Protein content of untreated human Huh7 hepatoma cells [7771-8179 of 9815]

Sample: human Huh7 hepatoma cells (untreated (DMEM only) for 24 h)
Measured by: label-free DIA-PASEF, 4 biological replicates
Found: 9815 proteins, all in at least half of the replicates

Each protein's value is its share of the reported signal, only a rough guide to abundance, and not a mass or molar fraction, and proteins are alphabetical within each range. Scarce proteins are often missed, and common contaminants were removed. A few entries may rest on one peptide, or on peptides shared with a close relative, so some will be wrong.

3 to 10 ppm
Gene	Protein name
ABCD4	Lysosomal cobalamin transporter ABCD4
ABHD2	Monoacylglycerol lipase ABHD2
ABLIM3	Actin-binding LIM protein 3
ACSF3	Malonate--CoA ligase ACSF3, mitochondrial
ACVR2A	Activin receptor type-2A
ADAM22	Disintegrin and metalloproteinase domain-containing protein 22
ADAMTS1	A disintegrin and metalloproteinase with thrombospondin motifs 1
ADAMTS12	A disintegrin and metalloproteinase with thrombospondin motifs 12
ADAT2	tRNA-specific adenosine deaminase 2
ADAT3	Probable inactive tRNA-specific adenosine deaminase-like protein 3
ADCY5	Adenylate cyclase type 5
ADGRD1	Adhesion G-protein coupled receptor D1
ADGRV1	Adhesion G-protein coupled receptor V1
ADIPOR1	Adiponectin receptor protein 1
ADPRH	ADP-ribosylhydrolase ARH1
ADPRM	Manganese-dependent ADP-ribose/CDP-alcohol diphosphatase
AGBL2	Cytosolic carboxypeptidase 2
AKAP7	A-kinase anchor protein 7 isoform gamma
ALG13	UDP-N-acetylglucosamine transferase subunit ALG13
AMMECR1L	AMMECR1-like protein
AMN1	Protein AMN1 homolog
ANKS4B	Ankyrin repeat and SAM domain-containing protein 4B
AOPEP	Aminopeptidase O
APH1A	Gamma-secretase subunit APH-1A
ARID5B	AT-rich interactive domain-containing protein 5B
ARL5A	ADP-ribosylation factor-like protein 5A
ARMC5	Armadillo repeat-containing protein 5
ARNT	Aryl hydrocarbon receptor nuclear translocator
ARRDC1	Arrestin domain-containing protein 1
ARSF	Arylsulfatase F
ASNSD1	Asparagine synthetase domain-containing protein 1
ATAD5	ATPase family AAA domain-containing protein 5
ATF6	Cyclic AMP-dependent transcription factor ATF-6 alpha
ATN1	Atrophin-1
ATP13A2	Polyamine-transporting ATPase 13A2
B3GALNT1	UDP-GalNAc:beta-1,3-N-acetylgalactosaminyltransferase 1
B3GALT1	Beta-1,3-galactosyltransferase 1
B4GALT3	Beta-1,4-galactosyltransferase 3
BCL2L2	Bcl-2-like protein 2
BCL7C	B-cell CLL/lymphoma 7 protein family member C
BFAR	Bifunctional apoptosis regulator
BLOC1S5	Biogenesis of lysosome-related organelles complex 1 subunit 5
BLTP1	Bridge-like lipid transfer protein family member 1
BMP2	Bone morphogenetic protein 2
BRF2	Transcription factor IIIB 50 kDa subunit
BTBD10	BTB/POZ domain-containing protein 10
C1orf115	Required for drug-induced death protein 1
C1orf226	Uncharacterized protein C1orf226
C2	Complement C2
CA5B	Carbonic anhydrase 5B, mitochondrial
CABLES1	CDK5 and ABL1 enzyme substrate 1
CAMKMT	Calmodulin-lysine N-methyltransferase
CARD8	Caspase recruitment domain-containing protein 8
CASP8AP2	CASP8-associated protein 2
CBR4	3-oxoacyl-[acyl-carrier-protein] reductase
CCDC102A	Coiled-coil domain-containing protein 102A
CCDC142	Coiled-coil domain-containing protein 142
CCDC18	Coiled-coil domain-containing protein 18
CCDC69	Coiled-coil domain-containing protein 69
CCM2	Cerebral cavernous malformations 2 protein
CCNYL1	Cyclin-Y-like protein 1
CCSAP	Centriole, cilia and spindle-associated protein
CD14	Monocyte differentiation antigen CD14
CDC25B	M-phase inducer phosphatase 2
CDCA7	Cell division cycle-associated protein 7
CDYL2	Chromodomain Y-like protein 2
CEBPG	CCAAT/enhancer-binding protein gamma
CENATAC	Centrosomal AT-AC splicing factor
CENPL	Centromere protein L
CENPN	Centromere protein N
CEP128	Centrosomal protein of 128 kDa
CEP72	Centrosomal protein of 72 kDa
CERCAM	Inactive glycosyltransferase 25 family member 3
CES1	Liver carboxylesterase 1
CHCHD7	Coiled-coil-helix-coiled-coil-helix domain-containing protein 7
CHN2	Beta-chimaerin
CITED2	Cbp/p300-interacting transactivator 2
CLCN2	Chloride channel protein 2
CLK2	Dual specificity protein kinase CLK2
CLRN3	Clarin-3
CNNM1	Metal transporter CNNM1
CNTN1	Contactin-1
CNTROB	Centrobin
COA1	Cytochrome c oxidase assembly factor 1 homolog
COL11A1	Collagen alpha-1(XI) chain
COL2A1	Collagen alpha-1(II) chain
CRYL1	Lambda-crystallin homolog
CTIF	CBP80/20-dependent translation initiation factor
CTNND2	Catenin delta-2
CYTH3	Cytohesin-3
DALRD3	DALR anticodon-binding domain-containing protein 3
DAPK2	Death-associated protein kinase 2
DBF4	Protein DBF4 homolog A
DDB2	DNA damage-binding protein 2
DDX43	Probable ATP-dependent RNA helicase DDX43
DENND10	DENN domain-containing protein 10
DGCR2	Integral membrane protein DGCR2/IDD
DGCR6	Protein DGCR6
DGKZ	Diacylglycerol kinase zeta
DHRS11	Dehydrogenase/reductase SDR family member 11
DNAJC14	DnaJ homolog subfamily C member 14
DNAL1	Dynein axonemal light chain 1
DOT1L	Histone-lysine N-methyltransferase, H3 lysine-79 specific
DTWD1	tRNA-uridine aminocarboxypropyltransferase 1
DUSP16	Dual specificity protein phosphatase 16
DUSP6	Dual specificity protein phosphatase 6
EBAG9	Receptor-binding cancer antigen expressed on SiSo cells
EFHD1	EF-hand domain-containing protein D1
ELK3	ETS domain-containing protein Elk-3
EME1	Structure-specific endonuclease subunit EME1
EPC2	Enhancer of polycomb homolog 2
ERCC5	DNA excision repair protein ERCC-5
ERP27	Endoplasmic reticulum resident protein 27
EXO1	Exonuclease 1
F12	Coagulation factor XII
FAAP24	Fanconi anemia core complex-associated protein 24
FAM117B	Protein FAM117B
FAM168B	Myelin-associated neurite-outgrowth inhibitor
FAM174B	Membrane protein FAM174B
FAM193B	Protein FAM193B
FAM210B	Protein FAM210B, mitochondrial
FAM50B	Protein FAM50B
FAM76A	Protein FAM76A
FAM76B	Protein FAM76B
FAM83B	Protein FAM83B
FANCF	Fanconi anemia group F protein
FAR2	Fatty acyl-CoA reductase 2
FBP1	Fructose-1,6-bisphosphatase 1
FBXL15	F-box/LRR-repeat protein 15
FBXL4	F-box/LRR-repeat protein 4
FBXO10	F-box only protein 10
FEM1B	Protein fem-1 homolog B
FES	Tyrosine-protein kinase Fes/Fps
FGL1	Fibrinogen-like protein 1
FIGNL2	Fidgetin-like protein 2
FLVCR2	Choline/ethanolamine transporter FLVCR2
FLYWCH1	FLYWCH-type zinc finger-containing protein 1
FOXP2	Forkhead box protein P2
FZD4	Frizzled-4
FZD7	Frizzled-7
GABPB1	GA-binding protein subunit beta-1
GBA3	Cytosolic beta-glucosidase
GFOD2	Glucose-fructose oxidoreductase domain-containing protein 2
GLRX	Glutaredoxin-1
GPBP1L1	Vasculin-like protein 1
GPC1	Glypican-1
GPN2	GPN-loop GTPase 2
GPR180	Integral membrane protein GPR180
GSTA2	Glutathione S-transferase A2
GUCY1A2	Guanylate cyclase soluble subunit alpha-2
HSD3B7	3 beta-hydroxysteroid dehydrogenase type 7
IBTK	Inhibitor of Bruton tyrosine kinase
ID4	DNA-binding protein inhibitor ID-4
IFIT5	Interferon-induced protein with tetratricopeptide repeats 5
IFNAR1	Interferon alpha/beta receptor 1
IFNAR2	Interferon alpha/beta receptor 2
IFT22	Intraflagellar transport protein 22 homolog
IFT70A	Intraflagellar transport protein 70A
IGSF8	Immunoglobulin superfamily member 8
IL1RL2	Interleukin-1 receptor-like 2
IMPACT	Protein IMPACT
ING2	Inhibitor of growth protein 2
INO80E	INO80 complex subunit E
INTS15	Integrator complex subunit 15
IPP	Actin-binding protein IPP
KAT2A	Histone acetyltransferase KAT2A
KDSR	3-ketodihydrosphingosine reductase
KIAA0513	Uncharacterized protein KIAA0513
KLHL21	Kelch-like protein 21
LAMTOR4	Ragulator complex protein LAMTOR4
LATS2	Serine/threonine-protein kinase LATS2
LIMS2	LIM and senescent cell antigen-like-containing domain protein 2
LIN28A	Protein lin-28 homolog A
LIPG	Endothelial lipase
LOXL4	Lysyl oxidase homolog 4
LPIN3	Phosphatidate phosphatase LPIN3
LY75	Lymphocyte antigen 75
LYST	Lysosomal-trafficking regulator
MAD2L2	Mitotic spindle assembly checkpoint protein MAD2B
MAF1	Repressor of RNA polymerase III transcription MAF1 homolog
MAN2C1	Alpha-mannosidase 2C1
MAPK8IP3	C-Jun-amino-terminal kinase-interacting protein 3
MARCHF6	E3 ubiquitin-protein ligase MARCHF6
MARK1	Serine/threonine-protein kinase MARK1
MAST2	Microtubule-associated serine/threonine-protein kinase 2
MBD6	Methyl-CpG-binding domain protein 6
MBTPS2	Membrane-bound transcription factor site-2 protease
MED7	Mediator of RNA polymerase II transcription subunit 7
MGLL	Monoglyceride lipase
MIF4GD	MIF4G domain-containing protein
MIGA2	Mitoguardin 2
MPO	Myeloperoxidase
MSL2	E3 ubiquitin-protein ligase MSL2
MST1	Hepatocyte growth factor-like protein
MTBP	Mdm2-binding protein
MTIF3	Translation initiation factor IF-3, mitochondrial
MTSS1	Protein MTSS 1
MUC13	Mucin-13
MYO7A	Unconventional myosin-VIIa
MYSM1	Deubiquitinase MYSM1
NAPB	Beta-soluble NSF attachment protein
NCR3LG1	Natural cytotoxicity triggering receptor 3 ligand 1
NEK1	Serine/threonine-protein kinase Nek1
NEK6	Serine/threonine-protein kinase Nek6
NETO2	Neuropilin and tolloid-like protein 2
NEURL4	Neuralized-like protein 4
NGEF	Ephexin-1
NICOL1	NELL2-interacting cell ontogeny regulator 1
NID2	Nidogen-2
NKAP	NF-kappa-B-activating protein
NME4	Nucleoside diphosphate kinase, mitochondrial
NNMT	Nicotinamide N-methyltransferase
NOMO1	BOS complex subunit NOMO1
NPAT	Protein NPAT
NPHP3	Nephrocystin-3
NQO2	Ribosyldihydronicotinamide dehydrogenase [quinone]
NRBF2	Nuclear receptor-binding factor 2
OAF	Out at first protein homolog
OGFRL1	Opioid growth factor receptor-like protein 1
ONECUT1	Hepatocyte nuclear factor 6
OTUD7A	OTU domain-containing protein 7A
PABIR1	PPP2R1A-PPP2R2A-interacting phosphatase regulator 1
PAM	Peptidyl-glycine alpha-amidating monooxygenase
PARP16	Protein mono-ADP-ribosyltransferase PARP16
PCBD2	Pterin-4-alpha-carbinolamine dehydratase 2
PCDHGC3	Protocadherin gamma-C3
PCMTD1	Protein-L-isoaspartate O-methyltransferase domain-containing protein 1
PELI1	E3 ubiquitin-protein ligase pellino homolog 1
PFKFB4	6-phosphofructo-2-kinase/fructose-2,6-bisphosphatase 4
PGAP1	GPI inositol-deacylase
PGAP2	Acyltransferase PGAP2
PGAP6	Post-GPI attachment to proteins factor 6
PHF12	PHD finger protein 12
PHOSPHO2	Pyridoxal phosphate phosphatase PHOSPHO2
PIGA	Phosphatidylinositol N-acetylglucosaminyltransferase subunit A
PIGX	GPI alpha-1,4-mannosyltransferase I, stabilizing subunit
PIMREG	Protein PIMREG
PLA2G7	Platelet-activating factor acetylhydrolase
PLEKHA4	Pleckstrin homology domain-containing family A member 4
PLGRKT	Plasminogen receptor (KT)
PMS2P11	Putative postmeiotic segregation increased 2-like protein 11
POLR2F	DNA-directed RNA polymerases I, II, and III subunit RPABC2
POMT2	Protein O-mannosyl-transferase 2
POP5	Ribonuclease P/MRP protein subunit POP5
PPP1R12B	Protein phosphatase 1 regulatory subunit 12B
PRDM16	Histone-lysine N-methyltransferase PRDM16
PRG4	Proteoglycan 4
PRICKLE3	Prickle planar cell polarity protein 3
PRODH	Proline dehydrogenase 1, mitochondrial
PROSER1	Proline and serine-rich protein 1
PROSER3	Proline and serine-rich protein 3
PRR14L	Protein PRR14L
PRRT1B	Proline rich transmembrane protein 1B
PSTPIP2	Proline-serine-threonine phosphatase-interacting protein 2
PYCARD	Apoptosis-associated speck-like protein containing a CARD
R3HCC1L	Coiled-coil domain-containing protein R3HCC1L
RAB22A	Ras-related protein Rab-22A
RAP1GAP2	Rap1 GTPase-activating protein 2
RARA	Retinoic acid receptor alpha
RASSF5	Ras association domain-containing protein 5
RBFA	Putative ribosome-binding factor A, mitochondrial
RCOR2	REST corepressor 2
RELL1	RELT-like protein 1
RFFL	E3 ubiquitin-protein ligase rififylin
RGPD5	RANBP2-like and GRIP domain-containing protein 5/6
RGS19	Regulator of G-protein signaling 19
RHOF	Rho-related GTP-binding protein RhoF
RIOK3	Serine/threonine-protein kinase RIO3
RIT1	GTP-binding protein Rit1
RNF128	E3 ubiquitin-protein ligase RNF128
RNF187	E3 ubiquitin-protein ligase RNF187
RNF220	E3 ubiquitin-protein ligase RNF220
RNF7	RING-box protein 2
ROGDI	Protein rogdi homolog
RP9	Retinitis pigmentosa 9 protein
RPIA	Ribose-5-phosphate isomerase
RPP21	Ribonuclease P protein subunit p21
RSAD1	Radical S-adenosyl methionine domain-containing protein 1, mitochondrial
RTL8A	Retrotransposon Gag-like protein 8A
RYK	Tyrosine-protein kinase RYK
SAC3D1	SAC3 domain-containing protein 1
SARM1	NAD(+) hydrolase SARM1
SCARF2	Scavenger receptor class F member 2
SCUBE3	Signal peptide, CUB and EGF-like domain-containing protein 3
SEMA3D	Semaphorin-3D
SENP2	Sentrin-specific protease 2
SERAC1	Protein SERAC1
SETDB2	Histone-lysine N-methyltransferase SETDB2
SHB	SH2 domain-containing adapter protein B
SIKE1	Suppressor of IKBKE 1
SKI	Ski oncogene
SLC16A10	Monocarboxylate transporter 10
SLC1A3	Excitatory amino acid transporter 1
SLC25A29	Mitochondrial basic amino acids transporter
SLC25A46	Mitochondrial outer membrane protein SLC25A46
SLC25A52/SLC25A51	Mitochondrial nicotinamide adenine dinucleotide transporter SLC25A52
SLC35A1	CMP-sialic acid transporter
SLC35B4	Nucleotide sugar transporter SLC35B4
SLC35F6	Solute carrier family 35 member F6
SLC39A9	Zinc transporter ZIP9
SLC43A3	Equilibrative nucleobase transporter 1
SLC45A4	Solute carrier family 45 member 4
SLC52A2	Solute carrier family 52, riboflavin transporter, member 2
SLCO2B1	Solute carrier organic anion transporter family member 2B1
SMOC1	SPARC-related modular calcium-binding protein 1
SNAPC2	snRNA-activating protein complex subunit 2
SNN	Stannin
SNX13	Sorting nexin-13
SNX19	Sorting nexin-19
SOX12	Transcription factor SOX-12
SPINDOC	Spindlin interactor and repressor of chromatin-binding protein
SPRYD3	SPRY domain-containing protein 3
SSX2IP	Afadin- and alpha-actinin-binding protein
ST3GAL5	Lactosylceramide alpha-2,3-sialyltransferase
ST7	Suppressor of tumorigenicity 7 protein
STAMBPL1	AMSH-like protease
STAP2	Signal-transducing adaptor protein 2
STAT5B	Signal transducer and activator of transcription 5B
STEAP2	Metalloreductase STEAP2
STK16	Serine/threonine-protein kinase 16
STN1	CST complex subunit STN1
STRIP2	Striatin-interacting protein 2
STX6	Syntaxin-6
SULF2	Extracellular sulfatase Sulf-2
SYT7	Synaptotagmin-7
TAF13	Transcription initiation factor TFIID subunit 13
TBC1D22B	TBC1 domain family member 22B
TCTN3	Tectonic-3
TFDP1	Transcription factor Dp-1
TGFBR1	TGF-beta receptor type-1
THAP12	52 kDa repressor of the inhibitor of the protein kinase
THEM6	Protein THEM6
TINF2	TERF1-interacting nuclear factor 2
TLE4	Transducin-like enhancer protein 4
TLK1	Serine/threonine-protein kinase tousled-like 1
TMEM201	Transmembrane protein 201
TMEM219	Insulin-like growth factor-binding protein 3 receptor
TMEM242	Transmembrane protein 242
TMEM260	Protein O-mannosyl-transferase TMEM260
TMEM50B	Transmembrane protein 50B
TMEM69	Transmembrane protein 69
TMEM9B	Transmembrane protein 9B
TNFRSF1A	Tumor necrosis factor receptor superfamily member 1A
TNS2	Tensin-2
TPRKB	EKC/KEOPS complex subunit TPRKB
TRAF6	TNF receptor-associated factor 6
TRIM13	E3 ubiquitin-protein ligase TRIM13
TRIM59	Tripartite motif-containing protein 59
TRMT44	Probable tRNA (uracil-O(2)-)-methyltransferase
TRNAU1AP	tRNA selenocysteine 1-associated protein 1
TRPV4	Transient receptor potential cation channel subfamily V member 4
TSPAN13	Tetraspanin-13
TSPYL4	Testis-specific Y-encoded-like protein 4
TTC7B	Tetratricopeptide repeat protein 7B
TTYH3	Protein tweety homolog 3
TUBAL3	Tubulin alpha chain-like 3
TUT4	Terminal uridylyltransferase 4
TYW3	tRNA wybutosine-synthesizing protein 3 homolog
UBE2Q2	Ubiquitin-conjugating enzyme E2 Q2
UBE3B	Ubiquitin-protein ligase E3B
UGT2B7	UDP-glucuronosyltransferase 2B7
UPP1	Uridine phosphorylase 1
USB1	U6 snRNA phosphodiesterase 1
USP37	Ubiquitin carboxyl-terminal hydrolase 37
USP9Y	Ubiquitin carboxyl-terminal hydrolase 9Y
VCPKMT	Protein N-lysine methyltransferase METTL21D
VWA1	von Willebrand factor A domain-containing protein 1
WASF3	Actin-binding protein WASF3
WNK3	Serine/threonine-protein kinase WNK3
WWP1	NEDD4-like E3 ubiquitin-protein ligase WWP1
YAE1	Protein YAE1 homolog
YIPF1	Protein YIPF1
ZBTB24	Zinc finger and BTB domain-containing protein 24
ZBTB48	Zinc finger and BTB domain-containing protein 48
ZBTB9	Zinc finger and BTB domain-containing protein 9
ZC3H12A	Endoribonuclease ZC3H12A
ZCCHC2	Zinc finger CCHC domain-containing protein 2
ZDHHC17	Palmitoyltransferase ZDHHC17
ZDHHC6	Palmitoyltransferase ZDHHC6
ZFAND1	AN1-type zinc finger protein 1
ZFAND3	AN1-type zinc finger protein 3
ZFAND6	AN1-type zinc finger protein 6
ZFP64	Zinc finger protein 64
ZFYVE9	Zinc finger FYVE domain-containing protein 9
ZMAT5	Zinc finger matrin-type protein 5
ZMYND19	Zinc finger MYND domain-containing protein 19
ZNF121	Zinc finger protein 121
ZNF135	Zinc finger protein 135
ZNF143	Zinc finger protein 143
ZNF253	Zinc finger protein 253
ZNF280B	Zinc finger protein 280B
ZNF317	Zinc finger protein 317
ZNF330	Zinc finger protein 330
ZNF445	Zinc finger protein 445
ZNF460	Zinc finger protein 460
ZNF468	Zinc finger protein 468
ZNF512B	Zinc finger protein 512B
ZNF526	Zinc finger protein 526
ZNF589	Zinc finger protein 589
ZNF646	Zinc finger protein 646
ZNF655	Zinc finger protein 655
ZNF689	Zinc finger protein 689
ZNF765	Zinc finger protein 765
ZNF8	Zinc finger protein 8
ZNF823	Zinc finger protein 823
ZNF85	Zinc finger protein 85
ZNF865	Zinc finger protein 865
ZSCAN25	Zinc finger and SCAN domain-containing protein 25
ZSCAN29	Zinc finger and SCAN domain-containing protein 29